Cndp1 (Beta-Ala-His dipeptidase), Mus musculus

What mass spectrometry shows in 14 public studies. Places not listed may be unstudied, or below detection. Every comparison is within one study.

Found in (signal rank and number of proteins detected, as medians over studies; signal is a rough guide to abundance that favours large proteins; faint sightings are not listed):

kidney tubules  rank 2500 of 6100 (2 studies, 2200 to 2900)
kidney  rank 3400 of 5800 (10 studies, middle half 3100 to 4200)
liver  rank 6800 of 11000 (1 study)

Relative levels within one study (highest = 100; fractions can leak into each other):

kidney 100, liver 36, brain 18
kidney 100

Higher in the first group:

small-protein-enriched blood plasma of male C57BL/6J mice; cold (5 °C) vs thermoneutral (30 °C), 3 weeks: 1.5-fold (n=8)

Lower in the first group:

kidney of male mice; ischemia-reperfusion injury vs sham, both on methionine-deprived diet: 1.6-fold (n=3)

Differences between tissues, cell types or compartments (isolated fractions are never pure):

Mus musculus; kidney vs brain: 5.5-fold higher (n=2)
Mus musculus nuclear extract; kidney vs liver, ZT7: quantified only in Kidney ZT7 (n=3)